== ddx19 DEAD/H (Asp-Glu-Ala-Asp/His) box polypeptide 19 (DBP5 homolog, yeast), Danio rerio ==

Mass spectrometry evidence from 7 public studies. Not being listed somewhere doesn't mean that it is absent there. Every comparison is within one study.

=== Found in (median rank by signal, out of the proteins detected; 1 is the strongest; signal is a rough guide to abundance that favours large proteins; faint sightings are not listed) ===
- embryo [rank 1000 of 7700 (1 study)]
- atrium [rank 1200 of 5300 (1 study)]
- ventricle [rank 1200 of 5000 (1 study)]
- larva [rank 1100 of 3700 (2 studies, 720 to 1500)]
- larval trunk [rank 1900 of 5700 (1 study)]
- endothelial cells [rank 1300 of 2000 (1 study)]
- eye [rank 1600 of 2700 (1 study)]